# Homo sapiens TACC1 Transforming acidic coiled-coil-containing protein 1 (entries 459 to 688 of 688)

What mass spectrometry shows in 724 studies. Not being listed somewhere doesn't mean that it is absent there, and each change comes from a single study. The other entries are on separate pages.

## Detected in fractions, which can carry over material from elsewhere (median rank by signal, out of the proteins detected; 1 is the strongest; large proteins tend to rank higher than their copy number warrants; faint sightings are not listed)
  Huh7 cells, cytoplasm: #630 of 5700 (1 study)
  A549 cells, late endosomes (Homo sapiens with Influenza A virus): #850 of 7200 (1 study)
  fibroblasts, cytosol: #790 of 6100 (1 study)
  HEK293T cells, REEP5-positive ER membrane vesicles: #630 of 3700 (1 study)
  fibroblasts, cytosol (Homo sapiens with Murine respirovirus): #810 of 5900 (1 study)
  seminal plasma, extracellular vesicles: #530 of 2200 (1 study)
  A549 cells, early endosomes (Homo sapiens with Influenza A virus): #1100 of 7400 (1 study)
  ARPE-19 cells, early endosomes: #740 of 2600 (1 study)
  fibroblasts, organelles (Homo sapiens with Murine respirovirus): #1200 of 6700 (1 study)
  hippocampus, lysis buffer extract: #1000 of 4300 (1 study)
  fibroblasts, organelles: #1300 of 6700 (1 study)
  fibroblasts, nucleus (Homo sapiens with Murine respirovirus): #1400 of 6600 (1 study)
  fibroblasts, nucleus: #1400 of 6600 (1 study)
  retina, lysis buffer extract: #1200 of 4400 (1 study)
  hippocampus, RIPA buffer extract: #1200 of 4200 (1 study)
  foreskin fibroblasts, cytoplasm: #1500 of 5900 (1 study)

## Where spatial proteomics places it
  nucleosol: HCC827 cells
  endoplasmic reticulum (UniProt gives cytoplasm and nucleus): A549 cells

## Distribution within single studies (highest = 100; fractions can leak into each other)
  BT-549 cells 100, SK-BR-3 cells 60, HCC1954 cells 47, HCC1937 cells 42, down to HCC1187 cells 31
  MDA-MB-157 cells 100, HCC38 cells 91, T47D cells 80, BT-20 cells 76, down to MCF7 cells 43
  BT-549 cells 100, MDA-MB-231 cells 89, MDA-MB-453 cells 88, HCC1937 cells 81, down to HCC2157 cells 31
  foreskin fibroblasts 100, embryoid bodies 48, induced pluripotent stem cells 38
  RKO cells 100, HT-29 cells 72, induced pluripotent stem cells 43
  foreskin fibroblasts 100, embryoid bodies 34, embryonic stem cells 26
  foreskin fibroblasts 100, embryoid bodies 99, embryonic stem cells 44
  U-937 cells 100, SD-1 cells 98, UT-7 cells 97, Mono-Mac-6 cells 88, down to HL-60 cells 16
  SK-MEL-3 cells 100, RPMI-7951 cells 80, SK-MEL-1 cells 63, SH-4 cells 62, down to A375 cells 28
  TALL-104 cells 100, CCRF-SB cells 100, COG-LL-356h cells 94, MOLT-16 cells 79, down to COG-LL-402h cells 32
  SU.86.86 cells 100, TT cells 23, KYSE-270 cells 18, COR-L24 cells 16
  HUVEC 100, iPSC-derived endothelial cells 64, induced pluripotent stem cells 11
  Jurkat cells 100, CAL-33 cells 99, SK-N-AS cells 39, HEK293T cells 38
  RPE1 cells 100, HCT116 cells 66, U2OS cells 58, HEK293T cells 32
  Huh7 cells 100, PH5CH hepatocytes 67, HLE cells 56, SNU-387 cells 56, down to HuH-1 cells 18
  MCF7 cells 100, BLM cells 75, SK-MEL-147 cells 75, LPS141 cells 64, down to A431 cells 37
  PANC-1 cells 100, SW1990 cells 60, HPAC cells 52, MIA PaCa-2 cells 36, down to Panc 10.05 cells 5
  Huh7 cells 100, PH5CH-LTm cells 67, PH5CH cells 67, PH5CM-LTb1 cells 64, down to HuH-1 cells 18
  fractions of HEK293T cells: REEP5-positive ER membrane vesicles 100, microsomes 24, whole 9
  fractions of HEK293T cells: SEC61b-positive ER membrane vesicles 100, microsomes 47, whole 19

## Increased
  PRDX6 knockdown vs control siRNA [human A549 lung carcinoma cells]: 1.6x (n=3)
  osteogenic induction for 14 days vs growth medium (day 0), mock control cells [human ASC/TERT1 adipose-derived mesenchymal stem cells carrying an empty vector]: 2x (n=3)
  EBV infection (14 days) vs uninfected [primary B cells isolated from human peripheral blood and cultured]: 1.4x (n=3)
  EBV infection (28 days) vs uninfected [primary B cells isolated from human peripheral blood and cultured]: 1.4x (n=3)
  24 h after induction vs uninduced, both DMSO vehicle [chromatin fraction of human BLaER1 cells]: 1.9x (n=3)
  20 µM E2 vs untreated [human BT474 breast cancer cells]: 12x (n=4)
  BT-549 triple-negative breast cancer cells vs non-tumorigenic MCF-10A cells [human BT-549 breast cancer cells vs human MCF-10A breast epithelial cells]: 3.1x (n=9)
  TNFa-mix vs untreated [human Caco-2 cells]: 2.6x (n=6)
  Torin plus ATR inhibitor vs Torin alone [cultured human cells (FamC set)]: 1.5x (n=4)
  STM METTL3 inhibitor vs DMSO [cultured human cells]: 1.4x (n=4)
  embryoid body differentiation vs undifferentiated stem cells [embryoid bodies differentiated from human HS980 embryonic stem cells vs human HS980 embryonic stem cells]: 2.2x (n=3)
  chronic heat stress 39 °C for 4 days vs 37 °C, Hsp90α knockout [human HEK293T cells]: 1.5x (n=3)
  chronic heat stress 39 °C for 4 days vs 37 °C, Hsp90β knockout [human HEK293T cells]: 1.6x (n=3)
  PNPLA3-I148M vs wild-type PNPLA3, both treated with oleic acid for 16 h [human Hep3B hepatoma cells with endogenous PNPLA3 (HiBiT-tagged)]: 1.3x (n=8)
  HCMV infection (48 h) vs mock, in wild-type cells [human HFF-1 foreskin fibroblasts]: 1.7x (n=4)
  HCMV infection (72 h) vs mock, in wild-type cells [human HFF-1 foreskin fibroblasts]: 2.5x (n=4)
  HCMV infection (48 h) vs mock, in ZAP knockout cells [human HFF-1 foreskin fibroblasts]: 2.1x (n=4)
  HCMV infection (72 h) vs mock, in ZAP knockout cells [human HFF-1 foreskin fibroblasts]: 1.8x (n=4)
  MG132 (from 2 h after infection) vs no MG132, in vaccinia virus infection at 12 h [human HFFF-TERT fibroblasts]: 1.5x (n=3)
  replicative senescent vs proliferative [NP-40-insoluble fraction of human IMR90 lung fibroblasts]: 1.6x (n=4)
  induced hepatocytes vs iPSCs, both control [induced hepatocytes differentiated from human iPSCs in culture vs human induced pluripotent stem cells]: 2.5x (n=5)
  day 1 vs day 0 of neuronal differentiation [H9 human embryonic stem cells differentiating into induced neurons by NGN2 induction]: 1.6x (n=2)
  day 2 vs day 0 of neuronal differentiation [H9 human embryonic stem cells differentiating into induced neurons by NGN2 induction]: 1.7x (n=2)
  iPSC-derived endothelial cells (day 21) vs undifferentiated iPSCs [human iPSC-derived endothelial cells vs human induced pluripotent stem cells]: 5.8x (n=3)
  day 17 of differentiation vs day 0 [human induced pluripotent stem cells differentiated into keratinocytes in culture]: 4.1x (n=5)
  day 28 of neuronal differentiation vs undifferentiated iPSCs [human KOLF2.1J iPSCs differentiated into neurons in culture]: 1.9x (n=5)
  day 21 of differentiation vs day 0 iPSCs [human Ff-I01 iPSCs differentiated into hepatocyte-like cells in 2D culture]: 5.9x (n=3)
  CTL019 CAR-T cells (3 days) vs no CAR-T cells, non-targeting control [human JeKo-1 mantle cell lymphoma cells with CRISPR activation]: 2.1x (n=3)
  ATP6V1E1 knockdown vs non-targeting control [lysosomes isolated by Lyso-IP from human K562 CRISPRi cells (total lysosomal extract)]: 1.9x (n=3)
  hepatocellular carcinoma tumor vs adjacent non-tumor tissue [liver tissue from patients with hepatocellular carcinoma]: 3.5x (n=124)
  LNCaP prostate cancer cells vs benign RWPE-1 cells, both in MEM [human LNCaP prostate cancer cells vs human RWPE-1 benign prostate epithelial cells]: 1.6x (n=3)
  long-term estrogen-deprived (LTED) vs parental, both serum-starved and unstimulated [human MCF7 breast cancer cells]: 1.7x (n=3)
  tamoxifen-resistant (TAMR) vs parental, both serum-starved and unstimulated [human MCF7 breast cancer cells]: 2.4x (n=3)
  long-term estrogen-deprived (LTED) cells in their own estrogen-free medium vs parental cells in normal medium [human MCF7 breast cancer cells]: 1.9x (n=3)
  tamoxifen-resistant (TAMR) cells with 4-hydroxytamoxifen vs parental cells in normal medium [human MCF7 breast cancer cells]: 2.4x (n=3)
  cisplatin-resistant vs cisplatin-sensitive [human MDA-MB-231 triple-negative breast cancer cells]: 2.1x (n=3)
  TR-57 (150 nM, 48 h) vs DMSO vehicle [human MDA-MB-231 triple-negative breast cancer cells]: 1.5x (n=11)
  MDA-MB-231 triple-negative breast cancer cells vs non-tumorigenic MCF-10A cells [human MDA-MB-231 breast cancer cells vs human MCF-10A breast epithelial cells]: 3.1x (n=9)
  radioresistant vs parental (radiosensitive) [human MDA-MB-231 triple-negative breast cancer cells]: 1.5x (n=3)
  PMA (96 h) vs untreated [human MO3.13 oligodendroglial cell line]: 2x (n=3)
  SETDB1 knockdown vs control siRNA, both with TGFb1 [conditioned medium of immortalized Duchenne muscular dystrophy human myotubes]: quantified only in siSETDB1 + TGFb (n=3)
  day 59 duct-like organoids vs day 13 pancreatic progenitors [pancreatic cells differentiated in vitro from human embryonic stem cell line HUES8]: 1.8x (n=3)
  5 uM brequinar (24 h) vs DMSO [human PaTu-8902 pancreatic cancer cells]: 1.6x (n=3)
  500 nM brequinar (7 days) vs DMSO [human PaTu-8902 pancreatic cancer cells]: 1.9x (n=3)
  5 uM brequinar (7 days) vs DMSO [human PaTu-8902 pancreatic cancer cells]: 1.8x (n=3)
  5 uM brequinar (24 h) vs DMSO [human PaTu-8988T pancreatic cancer cells]: 1.3x (n=3)
  PC3 prostate cancer cells vs benign RWPE-1 cells, both in MEM [human PC3 prostate cancer cells vs human RWPE-1 benign prostate epithelial cells]: 9x (n=3)
  doxycycline-induced EWSR1-FLI1 knockdown vs untreated [human RD-ES Ewing sarcoma cells with doxycycline-inducible EWSR1-FLI1 shRNA]: 1.5x (n=3)
  day 8 vs day 0 of neuronal induction, 2D culture [human ReNcell neural stem cells differentiated into neurons]: 1.3x (n=2)
  palbociclib alone (enlarged) vs palbociclib plus Torin1 for 6 days [human RPE1 cells arrested in G1 with palbociclib]: 1.5x (n=3)
  10 µM TBBPA vs DMSO (8 days) [in vitro differentiated human SGBS adipocytes]: 2.6x (n=4)
  10 µM TCBPA vs DMSO (8 days) [in vitro differentiated human SGBS adipocytes]: 1.7x (n=4)
  2% DMSO vs N2B27 medium without DMSO [human naive pluripotent stem cells differentiated in 2D culture toward trophectoderm]: 2.1x
  DON plus prostratin vs untreated [human U1 promonocytic cells latently infected with HIV-1]: 1.3x (n=3)
  1 nM R1881 for 28 h vs DMSO [human VCaP prostate cancer cells after 2 days in hormone-deprived medium]: 1.8x (n=3)

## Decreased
  actinomycin D + nutlin-3a vs untreated [human A549 lung carcinoma cells (lysate)]: 1.8x (n=3)
  triple-negative breast tumor vs matched adjacent non-tumor tissue [surgically resected breast tissue from patients with triple-negative breast cancer]: 1.6x (n=9)
  Torin vs DMSO [cultured human cells (FamC set)]: 1.7x (n=4)
  14 days of differentiation (PBS) vs undifferentiated [human neural stem cells differentiated in culture for 14 days vs human neural stem cells in culture]: 1.7x (n=3)
  30 days of differentiation vs undifferentiated stem cells [human neocortex-derived neuroepithelial stem cell cultures]: 2.3x (n=3)
  60 days of differentiation vs undifferentiated stem cells [human neocortex-derived neuroepithelial stem cell cultures]: 3.3x (n=3)
  90 days of differentiation vs undifferentiated stem cells [human neocortex-derived neuroepithelial stem cell cultures]: 1.6x (n=3)
  orthochromatic stage vs polychromatophilic stage [FACS-sorted erythroid cells from in vitro differentiation of human CD34+ hematopoietic stem and progenitor cells]: 1.8x (n=4)
  Barrett's esophagus vs normal esophagus [esophageal biopsies from humans]: 3.3x (n=5)
  doxycycline-induced EWSR1-ERG knockdown vs untreated [human EW-3 Ewing sarcoma cells with doxycycline-inducible EWSR1-ERG shRNA]: 1.5x (n=3)
  miR-940 overexpression vs control pre-miR transfection [human HT-1080 fibrosarcoma cells]: 1.6x (n=4)
  PSTK knockout vs wild type, both treated with BSO [human HT-1080 cells]: 4.2x (n=5)
  ionizing radiation-induced senescence vs proliferating cells [human hTERT RPE-1 retinal pigment epithelial cells]: 1.6x (n=4)
  MERS-CoV infection (24 h) vs mock [human Huh7 hepatoma cells]: 1.5x (n=3)
  day 10 vs day 0 of neuronal differentiation [H9 human embryonic stem cells differentiating into induced neurons by NGN2 induction]: 1.5x (n=2)
  day 12 vs day 0 of neuronal differentiation [H9 human embryonic stem cells differentiating into induced neurons by NGN2 induction]: 1.5x (n=2)
  day 7 of neuronal induction vs undifferentiated iPSCs [human iPSC-derived cells carrying doxycycline-inducible NGN2, cultured feeder-free]: 2.6x (n=3)
  day 14 of neuronal induction vs undifferentiated iPSCs [human iPSC-derived cells carrying doxycycline-inducible NGN2, cultured feeder-free]: 2.6x (n=3)
  iPSC 201B7 vs parental dermal fibroblasts [human induced pluripotent stem cells 201B7 vs human dermal fibroblasts HDF1388 in culture]: 11x (n=3)
  day 14 of neuronal differentiation vs undifferentiated iPSCs [human KOLF2.1J iPSCs differentiated into neurons in culture]: 2x (n=5)
  HSV-1 (MOI 0.1, 5 days) vs mock infection [human iPSC-derived (KOLF2.1J) neurons differentiated for 21 days]: 2.3x (n=3)
  basal-out suspension culture vs Matrigel culture, both in differentiation medium for 6 days [human jejunal enteroids derived from adult stem cells]: 2.9x (n=4)
  chronic BRAF-inhibitor resistant vs parental, both DMSO-treated [human K029A melanoma cells]: 1.6x (n=3)
  differentiation day 4 (96 h) vs proliferating myoblasts (day -1) [immortalized human KM155C25 skeletal muscle satellite cells]: 1.4x (n=3)
  transformed M1B26 cells vs MCF10A cells [FACS-sorted green-labelled human M1B26 cells (transformed MCF10A derivative) vs FACS-sorted red-labelled human MCF10A breast epithelial cells]: 1.5x (n=5)
  human plasma-like medium vs conventional DMEM, both in 2D culture [human MCF-7 breast cancer cells]: 1.6x (n=4)
  100 nM crenolanib vs DMSO control [human MOLM-14 acute myeloid leukemia cells]: 1.3x (n=3)
  ALKAL2 with lorlatinib vs ALKAL2 alone, 24 h [human NB1 neuroblastoma cells]: 1.5x (n=2)
  wheldone (1 µM, 24 h) vs DMSO [human OV231 ovarian cancer cells]: 1.5x (n=3)
  wheldone (1 µM, 24 h) vs DMSO [human OV81.2 ovarian cancer cells]: 1.7x (n=3)
  signet ring carcinoma cells vs non-cancerous epithelial cells [laser-microdissected cells from formalin-fixed prostate tissue of a patient with signet ring cell carcinoma]: 2.5x (n=3)
  day 18 vs day 0 of neuronal induction, 3D culture [human ReNcell neural stem cells differentiated into neurons]: 1.4x (n=2)
  48 h after enzymatic dissociation vs undissociated monolayer [human induced pluripotent stem cell-derived retinal pigment epithelium monolayers]: 1.7x (n=3)
  hypoxia vs normoxia, both at pH 6.4 [human SW1222 colorectal cancer cells]: 2x (n=3)
  Semliki Forest virus infection vs mock [human THP-1 cells]: 2x (n=4)
  MVA infection (12 h) vs mock-infected (12 h) [PMA-differentiated human THP-1 macrophages]: 1.4x (n=2)
  MVA infection with cytosine arabinoside (12 h) vs mock-infected (12 h) [PMA-differentiated human THP-1 macrophages]: 1.4x (n=2)
  H2O2 (20 min) vs untreated [chromatin fraction of human U2OS cells]: 1.5x (n=4)
  H2O2 (60 min) vs untreated [chromatin fraction of human U2OS cells]: 1.5x (n=4)
  TBXT-inhibiting DARPin D4 vs control DARPin E3_5, both with non-targeting sgRNA [human UM-Chor1 chordoma cells expressing Cas9]: 1.6x (n=3)

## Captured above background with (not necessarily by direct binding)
  CAR-BirA BioID vs control construct [streptavidin pull-downs from human 16HBE bronchial epithelial cells]: quantified only in CAR-BirA (n=4)
  TurboID-KCNK3 pull-down vs YFP or empty-vector control [streptavidin pull-downs of biotinylated proteins from human cells expressing TurboID constructs]: quantified only in TurboID-KCNK3 (n=4)
  biotin labeling vs no biotin, both after bafilomycin A1 pretreatment [streptavidin pull-downs from human cells expressing miniTurbo-OPTN-GFP]: 8.4x (n=4)
  anti-SSBP1 antibody vs control IgG [antibody-guided proximity-labeling pull-downs from human HEK293T cells]: quantified only in SSBP1 antibody (n=3)
  anti-TOMM20 antibody vs control IgG [antibody-guided proximity-labeling pull-downs from human HEK293T cells]: 5.1x (n=3)
  HDAC1-BirA* pull-down vs BirA*-NLS [streptavidin pull-downs from human HEK293T cells transiently expressing BirA* fusion proteins]: quantified only in HDAC1 bait (n=3)
  PSMA4-BirA* pull-down vs BirA* alone [streptavidin pull-downs from human HEK293T (Flp-In T-REx 293) cells with tetracycline-induced expression of the biotin ligase BirA*, grown with biotin]: 2.4x (n=4)
  TurboID-TMEM120A vs TurboID-NES [streptavidin pull-downs from ER membrane fractions of human HEK293T cells treated with oleic acid]: 5.6x (n=3)
  IRE1α-TurboID vs V5-TurboID control, both with DMSO [streptavidin pull-downs of biotinylated proteins from human HMC-1.2 mast cell leukemia cells expressing IRE1α-TurboID vs streptavidin pull-downs of biotinylated proteins from human HMC-1.2 mast cell leukemia cells expressing V5-TurboID]: 24x (n=3)
  IRE1α-TurboID vs V5-TurboID control, both with tunicamycin [streptavidin pull-downs of biotinylated proteins from human HMC-1.2 mast cell leukemia cells expressing IRE1α-TurboID vs streptavidin pull-downs of biotinylated proteins from human HMC-1.2 mast cell leukemia cells expressing V5-TurboID]: 7.6x (n=3)
  IRE1β-TurboID vs V5-TurboID control, both with DMSO [streptavidin pull-downs of biotinylated proteins from human HMC-1.2 mast cell leukemia cells expressing IRE1β-TurboID vs streptavidin pull-downs of biotinylated proteins from human HMC-1.2 mast cell leukemia cells expressing V5-TurboID]: 14x (n=3)
  IRE1β-TurboID vs V5-TurboID control, both with tunicamycin [streptavidin pull-downs of biotinylated proteins from human HMC-1.2 mast cell leukemia cells expressing IRE1β-TurboID vs streptavidin pull-downs of biotinylated proteins from human HMC-1.2 mast cell leukemia cells expressing V5-TurboID]: 4.3x (n=3)
  APH1A-miniTurbo pull-down vs GFP-miniTurbo, both DMSO [streptavidin pull-downs of miniTurbo proximity labelling in human KBM7 cells]: 2.2x (n=3)
  MCAM-BirA*-HA pull-down vs Lyn11-BirA*-HA pull-down [BioID streptavidin pull-downs from human melanoma cells]: 3.3x (n=3)
  IFNAR1-TurboID vs Lyn11-GFP-TurboID, both with IFN-α2 for 20 min [streptavidin pull-downs of biotinylated proteins from human MRC-5/hTERT lung fibroblasts expressing TurboID fusions]: quantified only in IFNAR1 20 min (n=3)
  IFNAR1-TurboID vs Lyn11-GFP-TurboID, both with IFN-α2 for 60 min [streptavidin pull-downs of biotinylated proteins from human MRC-5/hTERT lung fibroblasts expressing TurboID fusions]: quantified only in IFNAR1 60 min (n=3)
  STAT2-TurboID vs TurboID-GFP, both with IFN-α2 for 120 min [streptavidin pull-downs of biotinylated proteins from human MRC-5/hTERT lung fibroblasts expressing TurboID fusions]: 2.9x (n=3)
  BirA-KINDLIN3 vs wild type, both with biotin [streptavidin pull-downs from human NB4 promyelocytic leukemia cells differentiated with ATRA for 7 days]: quantified only in BirA-KINDLIN3 + biotin (n=3)
  HILPDA-TurboID pull-down vs NES-TurboID pull-down [streptavidin pull-downs from human RCC4 clear cell renal carcinoma cells expressing TurboID fusions]: 7.6x (n=2)
  NS2A BioID vs negative control [BioID proximity-labelled proteins from human T-REx HEK293 cells]: 6.7x (n=3)
  NS2B BioID vs negative control [BioID proximity-labelled proteins from human T-REx HEK293 cells]: 4x (n=4)
  NS4A BioID vs negative control [BioID proximity-labelled proteins from human T-REx HEK293 cells]: 6.5x (n=4)
  NS4B BioID vs negative control [BioID proximity-labelled proteins from human T-REx HEK293 cells]: 5.5x (n=4)
  APEX2-LC3B pull-down vs APEX2 alone [streptavidin pull-downs from VPS37A knockout human U-2 OS cells expressing FLAG-APEX2, starved for 90 min]: 8.5x (n=3)

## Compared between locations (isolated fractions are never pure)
  membrane/organelle fraction vs cytosol, resting cells [Homo sapiens CD4+ T cells]: 2.8x higher (n=3)
  isolated cerebral vessels vs bulk cortical tissue [cortical brain tissue of healthy adult humans]: 4.1x lower (n=4)
  fibroblasts vs iPSCs [Homo sapiens]: 2.5x higher (n=3)
  foreskin fibroblasts vs H9 embryonic stem cells [Homo sapiens]: 3.7x higher (n=3)
  foreskin fibroblasts vs HS980 embryonic stem cells [Homo sapiens]: 2.2x higher (n=3)
  microsomes vs cell lysate [human HEK293T cells expressing cleavable epitope-tagged REEP5]: 2.6x higher (n=3)
  microsomes vs cell lysate [human HEK293T cells expressing cleavable epitope-tagged SEC61b]: 2x higher (n=3)
  HepG2 cells vs PH5CH hepatocytes [Homo sapiens]: 3.1x lower (n=3)
  HT-29 cells vs iPSCs [Homo sapiens]: 1.7x higher (n=3)
  HUVECs vs iPSCs [Homo sapiens]: 8.8x higher (n=3)
  ductal organoids vs exocrine tissue [Homo sapiens]: 3.6x lower (n=2)
  PC3 vs 22RV1 cells, both vehicle controls in full medium [Homo sapiens]: 4.1x higher (n=2)
  RKO cells vs iPSCs [Homo sapiens]: 2.3x higher (n=3)
  fibroblast-like synoviocytes vs mesenchymal stromal cells [Homo sapiens]: 1.9x higher (n=5)

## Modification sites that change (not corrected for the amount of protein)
  S10 phosphorylation (O75410): HBSS starvation (1 h) vs fed DMEM [human A549 cells]: 2.4x lower (n=6)
  S131 phosphorylation (O75410): CRP-XL (10 µg/ml, 5 min) vs resting [washed blood platelets from healthy adult volunteers]: 1.6x higher (n=5)
  S153 phosphorylation (O75410): Salmonella infection (30 min) vs uninfected [human HCT116 cells]: 6.3x higher (n=3)
  S153 phosphorylation (O75410): Salmonella infection (2 h) vs uninfected [human HCT116 cells]: 2.1x higher (n=3)
  S153 phosphorylation (O75410): Salmonella infection for 2 h vs 30 min [human HCT116 cells]: 3.3x lower (n=3)
  S153 phosphorylation (O75410): USP7 inhibitor (2 h) vs untreated [human retinal pigment epithelial cells]: 1.4x higher (n=3)
  S153 phosphorylation (O75410): USP7 inhibitor (4 h) vs untreated [human retinal pigment epithelial cells]: 1.6x higher (n=2)
  S153 phosphorylation (O75410): okadaic acid vs untreated [human retinal pigment epithelial cells]: 7x higher (n=3)
  S153 phosphorylation (O75410): lipid-tethered Siglec-9 glycopolypeptide vs vehicle, both with LPS for 5 min [CMAS knockout THP-1 macrophages stimulated with LPS]: 2.3x higher (n=3)
  S248 phosphorylation (O75410): 10% serum (10 min) vs untreated [human cardiac myocytes (HCM) in culture]: 26x lower (n=4)
  S248 phosphorylation (O75410): okadaic acid vs untreated [human retinal pigment epithelial cells]: 1.8x higher (n=3)
  S276 phosphorylation (O75410): 10% serum (10 min) vs untreated [human BT-474 cells]: 3.9x higher (n=4)
  S276 phosphorylation (O75410): 10% serum (10 min) vs untreated [human cardiac myocytes (HCM) in culture]: 4.1x higher (n=4)
  S276 phosphorylation (O75410): 10% serum (10 min) vs untreated [human DLD-1 cells]: 6.2x higher (n=4)
  S276 phosphorylation (O75410): 10% serum (10 min) vs untreated [human HaCaT cells]: 5.9x higher (n=4)
  S276 phosphorylation (O75410): cardiac progenitor cell EVs (30 min) vs PBS [human HMEC-1 microvascular endothelial cells]: 1.6x higher (n=3)
  S276 phosphorylation (O75410): EGF 5 nM (10 min) vs unstimulated in TAMR cells [human MCF7 breast cancer cells]: 16x higher (n=3)
  S276 phosphorylation (O75410): 500 nM HSND80 (4 h) vs DMSO [human MDA-MB-231 breast cancer cells]: 4.7x lower (n=4)
  S276 phosphorylation (O75410): 500 nM HSND80 (24 h) vs DMSO [human MDA-MB-231 breast cancer cells]: 2.4x lower (n=4)
  S276 phosphorylation (O75410): 10% serum (10 min) vs untreated [human ML-1 cells]: 9.2x higher (n=4)
  S276 phosphorylation (O75410): okadaic acid vs untreated [human retinal pigment epithelial cells]: 1.3x higher (n=3)
  S276 phosphorylation (O75410): kinase-dead DYRK1A(K188R)-SFB vs wild-type DYRK1A-SFB overexpression [human RPE-1 retinal pigment epithelial cells]: 1.6x higher (n=4)
  S276 phosphorylation (O75410): SCF (8 min) vs untreated [human skin-derived mast cells cultured from skin]: quantified only in SCF 8 min (n=3)
  S276 phosphorylation (O75410): trametinib (1 µM, 2 h) vs DMSO [human WM239a melanoma cells stably expressing BRAF V600E]: 12x lower (n=4)
  S276 phosphorylation (O75410): 100 nM trametinib (2 h) vs DMSO [human WM239a melanoma cells stably transfected with empty vector]: 10x lower (n=4)
  S287 phosphorylation (O75410): 30 min anti-IgM stimulation vs unstimulated, both with DMSO solvent [human BL-2 Burkitt lymphoma cells]: 2.5x higher (n=2)
  S287 phosphorylation (O75410): erdafitinib-resistant vs parental [human JMSU1 bladder cancer cells]: 2.7x higher (n=3)
  S316 phosphorylation (O75410): 10% serum (10 min) vs untreated [human cardiac myocytes (HCM) in culture]: 89x higher (n=4)
  S316 phosphorylation (O75410): 10% serum (10 min) vs untreated [human DLD-1 cells]: 4.6x higher (n=4)
  S316 phosphorylation (O75410): trametinib (1 µM, 2 h) vs DMSO [human WM239a melanoma cells stably expressing BRAF V600E]: 3x lower (n=4)
  S361 phosphorylation (O75410): 10% serum (10 min) vs untreated [human cardiac myocytes (HCM) in culture]: 3.3x higher (n=4)
  S361 phosphorylation (O75410): 10% serum (10 min) vs untreated [human DLD-1 cells]: 39x higher (n=4)
  S4 phosphorylation (O75410): 10% serum (10 min) vs untreated [human cardiac myocytes (HCM) in culture]: 4x higher (n=4)
  S44 phosphorylation (O75410): vvDD-IL2 vaccinia virus infection vs mock [human PANC-1 pancreatic carcinoma cells]: 1.5x higher (n=4)
  S44 phosphorylation (O75410): USP7 inhibitor (2 h) vs untreated [human retinal pigment epithelial cells]: 1.3x lower (n=3)
  S44 phosphorylation (O75410): USP7 inhibitor (4 h) vs untreated [human retinal pigment epithelial cells]: 1.4x lower (n=2)
  S44 phosphorylation (O75410): 10 µM L41 (72 h) vs untreated [human U251 glioblastoma cells]: 1.9x lower (n=4)
  S465 phosphorylation (O75410): copanlisib (24 h) vs vehicle control (24 h) [human pancreatic ductal adenocarcinoma cells]: 2.7x lower (n=3)
  S465 phosphorylation (O75410): copanlisib plus subasumstat (24 h) vs vehicle control (24 h) [human pancreatic ductal adenocarcinoma cells]: 2.9x lower (n=3)
  S483 phosphorylation (O75410): 10% serum (10 min) vs untreated [human DLD-1 cells]: 40x higher (n=4)
  S52 phosphorylation (O75410): USP7 inhibitor (4 h) vs untreated [human retinal pigment epithelial cells]: 1.4x lower (n=2)
  S591 phosphorylation (O75410): 10% serum (10 min) vs untreated [human ML-1 cells]: 13x lower (n=4)
  S72 phosphorylation (O75410): 10% serum (10 min) vs untreated [human DLD-1 cells]: 8.2x higher (n=4)
  S91 phosphorylation (O75410): copanlisib plus subasumstat (24 h) vs vehicle control (24 h) [human pancreatic ductal adenocarcinoma cells]: 1.8x lower (n=3)
  S94 phosphorylation (O75410): 30 min anti-IgM stimulation vs unstimulated, both with DMSO solvent [human BL-2 Burkitt lymphoma cells]: 2.7x higher (n=2)
  S94 phosphorylation (O75410): vvDD-IL2 vaccinia virus infection vs mock [human PANC-1 pancreatic carcinoma cells]: 4.8x higher (n=4)
  S94 phosphorylation (O75410): copanlisib (24 h) vs vehicle control (24 h) [human pancreatic ductal adenocarcinoma cells]: 1.9x lower (n=3)
  S94 phosphorylation (O75410): copanlisib plus subasumstat (24 h) vs vehicle control (24 h) [human pancreatic ductal adenocarcinoma cells]: 2.1x lower (n=3)
  T250 phosphorylation (O75410): 10% serum (10 min) vs untreated [human cardiac myocytes (HCM) in culture]: 7x higher (n=4)
  T250 phosphorylation (O75410): 10% serum (10 min) vs untreated [human ML-1 cells]: 9.1x higher (n=4)
  T257 phosphorylation (O75410): 10% serum (10 min) vs untreated [human cardiac myocytes (HCM) in culture]: 5.3x higher (n=4)
  T257 phosphorylation (O75410): okadaic acid vs untreated [human retinal pigment epithelial cells]: 2.6x higher (n=3)
  T504 phosphorylation (O75410): MRTX1257 (24 h) vs DMSO [human NCI-H358 lung cancer cells]: 1.4x lower (n=4)
  T504 phosphorylation (O75410): MRTX1257 (24 h) vs DMSO [human MIA PaCa-2 pancreatic cancer cells]: 1.6x lower (n=4)
  T504 phosphorylation (O75410): USP7 inhibitor (2 h) vs untreated [human retinal pigment epithelial cells]: 1.5x lower (n=3)
  T504 phosphorylation (O75410): USP7 inhibitor (4 h) vs untreated [human retinal pigment epithelial cells]: 1.4x lower (n=2)
  T504 phosphorylation (O75410): okadaic acid vs untreated [human retinal pigment epithelial cells]: 1.4x lower (n=3)
  T504 phosphorylation (O75410): differentiated adipocytes (solvent) vs preadipocytes [differentiated human SGBS adipocytes at day 12 vs human SGBS preadipocytes]: 6.1x higher (n=4)